**ABI gene family member 3 (Abi3), Mus musculus**

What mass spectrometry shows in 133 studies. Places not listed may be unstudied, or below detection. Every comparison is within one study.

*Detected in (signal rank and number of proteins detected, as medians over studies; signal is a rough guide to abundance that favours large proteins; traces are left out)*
- microglia | #370 of 6100 (8 studies, middle half 320 to 670)
- visceral adipose tissue | #860 of 8700 (1 study)
- peritoneal macrophages | #800 of 6800 (1 study)
- cultured microglia | #880 of 7000 (1 study)
- kidney glomerulus | #1500 of 8800 (1 study)
- mast cells | #1500 of 6600 (1 study)
- splenic red pulp macrophages | #1500 of 6400 (1 study)
- marginal zone B cells | #1300 of 4900 (1 study)
- splenic marginal zone B cells | #1300 of 4900 (1 study)
- subcutaneous adipose tissue | #1600 of 6200 (2 studies, 830 to 2400)
- spinal cord macrophages | #2100 of 8400 (1 study)
- liver sinusoidal endothelial cells | #1900 of 6500 (1 study)
- liver endothelial cells | #1500 of 4100 (1 study)
- thymus | #2200 of 7800 (3 studies, 1800 to 2300)
- immortalized bone marrow-derived macrophages | #1400 of 3500 (3 studies, 1400 to 3500)
- peritoneal exudate cells | #1800 of 4700 (1 study)
- glomeruli | #2500 of 9700 (1 study)
- induced regulatory T cells | #1600 of 3800 (1 study)
- brown adipose tissue | #2200 of 7000 (2 studies, 900 to 3600)
- natural killer cells | #1800 of 4600 (2 studies, 1300 to 2400)
- glomerulus | #2100 of 6200 (4 studies, 530 to 2700)
- liver-recruited macrophages | #1900 of 4600 (1 study)
- spleen | #2400 of 7000 (10 studies, middle half 2200 to 3000)
- γδT17 cells | #2200 of 6100 (1 study)
- spleen B cells | #2200 of 5900 (2 studies, 1800 to 2700)
- Th17 cells | #2000 of 4600 (2 studies)
- T cells | #2300 of 6100 (3 studies, 1800 to 3900)
- activated B cells | #2600 of 7800 (2 studies, 2400 to 2800)
- MutuDC cells | #2600 of 6400 (1 study)
- bEnd.3 cells | #2300 of 5300 (2 studies, 2100 to 2600)
- cytotoxic T cells | #2600 of 6600 (5 studies, 2100 to 2900)
- bone marrow-derived macrophages | #2500 of 5600 (4 studies, 1600 to 4300)
- Purkinje cells | #1700 of 2600 (1 study)
- cortical GFP-negative cells | #2300 of 4700 (1 study)
- T-cell blasts | #2200 of 4100 (1 study)
- spleen T cells | #2000 of 3300 (1 study)
- glomerular endothelial cells | #2200 of 4000 (1 study)
- peritoneal mast cells | #2400 of 4700 (1 study)
- CD4+ T cells | #3100 of 7100 (7 studies, 2900 to 4900)
- CD8+ T cells | #3000 of 6800 (8 studies, middle half 2500 to 3600)
- bone marrow pro/pre-B cells | #2400 of 4200 (1 study)
- naive CD4+ T cells | #2500 of 4500 (1 study)
- B cells | #3100 of 6800 (2 studies, 1400 to 4800)
- fetal liver HSPCs | #2300 of 3800 (1 study)
- alveolar macrophages | #2500 of 4000 (1 study)
- cerebral cortex | #3300 of 7200 (3 studies, 3200 to 4200)
- naive CD8+ T cells | #2700 of 4700 (2 studies, 2700 to 2800)
- intestinal crypts | #2700 of 4100 (1 study)
- IMG microglial cells | #3800 of 7700 (2 studies, 3700 to 3800)
- striatum | #3500 of 6500 (2 studies, 3400 to 3500)
- lung | #3600 of 7000 (7 studies, 2900 to 4500)
- cortex | #2800 of 4200 (1 study)
- cultured hippocampal neurons | #2900 of 4400 (1 study)
- subcutaneous white adipose tissue | #3500 of 6100 (3 studies, 3300 to 3800)
- prefrontal cortex | #3100 of 5100 (1 study)
- J774A.1 cells | #3400 of 5900 (1 study)
- lung tumor | #3500 of 5500 (1 study)
- immortalized macrophages | #3300 of 4900 (1 study)
- adipose tissue | #4000 of 6500 (1 study)
- preosteoclasts | #3700 of 5600 (1 study)
- hippocampus | #3900 of 6000 (4 studies, 1700 to 5100)
- RAW264.7 cells | #3900 of 6200 (1 study)
- BMA3.1A7 cells | #3700 of 5500 (1 study)
- BV-2 cells | #4500 of 8100 (1 study)
- gonadal white adipocytes | #4500 of 7600 (1 study)
- colon | #4700 of 8200 (2 studies, 3600 to 5700)
- forearm bone | #4200 of 6400 (1 study)
- gonadal adipose tissue | #4300 of 6400 (1 study)
- blood progenitor cells | #4900 of 8300 (1 study)
- liver | #5000 of 8200 (8 studies, middle half 3800 to 5400)
- brain | #4600 of 6900 (3 studies, 3500 to 4700)
- retina | #4900 of 7300 (1 study)

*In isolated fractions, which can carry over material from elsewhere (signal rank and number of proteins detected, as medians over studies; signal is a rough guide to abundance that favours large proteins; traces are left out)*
- bone marrow-derived dendritic cells, phagosomes | #450 of 2300 (1 study)
- T-cell blasts, T-cell immunological synaptosomes | #810 of 3300 (1 study)
- T-cell blasts, exosomes | #1000 of 3500 (1 study)

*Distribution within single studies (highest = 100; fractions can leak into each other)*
- microglia 100, cultured microglia 33, BV-2 cells 1
- spleen 100, subcutaneous white adipose tissue 58, heart 52, lung 38, down to brain 23

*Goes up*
- primary B cells from mouse lymph nodes, activated in culture; rapamycin vs no rapamycin, both with anti-IgM + anti-CD40 + IL-4: 2× (n=3)
- primary B cells from mouse lymph nodes; MYCi361 vs untreated, both activated: 1.8× (n=3)
- splenic CD23+ B cells from mice, purified and stimulated in vitro; TLR9 ligand added vs none, in Rock1 knockout B cells stimulated with anti-IgM and anti-CD40: 1.3× (n=4)
- FACS-sorted blood progenitor cells from mice; GATA-2 -77 enhancer mutant vs wild type: 1.7× (n=3)
- bone marrow-derived macrophages from mice; LPS (48 h) vs untreated, wild type: 3.6× (n=3)
- corpus callosum of mice; lysolecithin lesion at 7 dpi vs no injection: 3.3× (n=4)
- corpus callosum of mice; lysolecithin lesion at 14 dpi vs no injection: 4.5× (n=5)
- kidney of mice with hepatocyte-specific Uox deletion and control mice; liver-specific Uox knockout vs control: 2.1× (n=6)
- mouse macrophages in culture; Neisseria OMVs (50 µg/mL, 24 h) vs PBS: 1.6× (n=3)
- sciatic nerve of 4-week-old male mice; spared nerve injury vs sham surgery, 14 days after: 1.6× (n=6)
- back skin of adult mice; imiquimod with vehicle gel vs vehicle gel only: 2.6× (n=6)
- spleen of C57BL/6J mice; 4 weeks vs 1 week of age: 2.4× (n=10)

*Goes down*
- primary B cells from mouse lymph nodes, activated in culture; LPS + IL-4 stimulation vs naive: 4.6× (n=3)
- primary B cells from mouse lymph nodes; activated vs naive: 3.9× (n=3)
- CD19+ B cells sorted from lymph nodes of adult C57BL/6 mice; LPS and IL-4 (24 h) vs naive: 2.3× (n=3)
- B cells purified from lymph nodes of adult C57BL/6 mice; anti-CD40 + IL-4 (40 h) vs naive: 3× (n=3)
- B cells purified from lymph nodes of adult C57BL/6 mice; anti-IgM (40 h) vs naive: 3.8× (n=3)
- B cells purified from lymph nodes of adult C57BL/6 mice; anti-IgM + anti-CD40 (40 h) vs naive: 4.1× (n=3)
- B cells purified from lymph nodes of adult C57BL/6 mice; anti-IgM + anti-CD40 + IL-4 (40 h) vs naive: 10× (n=3)
- B cells purified from lymph nodes of adult C57BL/6 mice; anti-IgM + IL-4 (40 h) vs naive: 8.4× (n=3)
- membrane fraction of bone marrow cells from INR leukemic mice cultured ex vivo; methyl beta-cyclodextrin (24 h) vs vehicle: 1.8× (n=3)
- primary CD4+ T cells from mice transduced with an empty vector; CD3/CD28 activation for 24 h vs non-stimulated, empty vector: 1.9× (n=4)
- primary CD4+ T cells from mice transduced with an empty vector; CD3/CD28 activation for 48 h vs non-stimulated, empty vector: 2.4× (n=4)
- CD8+ T cells from wild-type mice; CD3/CD28 stimulation for 48 h vs not stimulated, Foxk1 knockout: 3.7× (n=4)
- mouse embryonic fibroblasts and early iPSC colonies during reprogramming with Yamanaka factors; CYLD-deficient vs wild-type, day 3 of reprogramming: quantified only in WT day 3 (n=3)
- immortalized mouse macrophages with CRISPR MARCKS knockout; LPS (24 h) vs untreated, in MARCKS knockout cells: 1.7× (n=3)
- J774.2 mouse macrophage cells; Mycobacterium tuberculosis infection (MOI 5, 24 h) vs uninfected: 3.9× (n=3)
- CD11b-positive microglia isolated from cerebrum of mice; APP NL-G-F knock-in vs wild type, 12 months old: 1.8× (n=3)
- back skin of adult mice; zileuton vs vehicle gel, both with imiquimod: 1.5× (n=6)
- epididymal spermatozoa of adult C57BL/6J mice; Tekt5 knockout vs wild type: quantified only in wild type (n=3)

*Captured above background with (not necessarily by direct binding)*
- biotinylated proteins captured from hippocampal CA1 pyramidal neurons of mice; Homer1 intrabody-TurboID vs control TurboID: quantified only in Homer1-TurboID (n=4)

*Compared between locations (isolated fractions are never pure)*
- Mus musculus; GFP-positive interneurons vs GFP-negative cells, both sham: quantified only in GFP- sham (n=6)
- Mus musculus; mesangial cells vs endothelial cells: 3.4× lower (n=5)
- Mus musculus; pDC vs cDC1: 3× higher (n=4)
- Mus musculus; podocytes vs endothelial cells: quantified only in endothelial (n=5)
- Mus musculus T-cell blasts; TIS vs parental cell lysate: 7.9× higher (n=3)
- Mus musculus T-cell blasts; exosomes vs parental cell lysate: 1.6× higher (n=3)
- Mus musculus T-cell blasts; TIS vs parental cell lysate: 5.6× higher (n=3)
- Mus musculus T-cell blasts; exosomes vs parental cell lysate: 5.3× higher (n=3)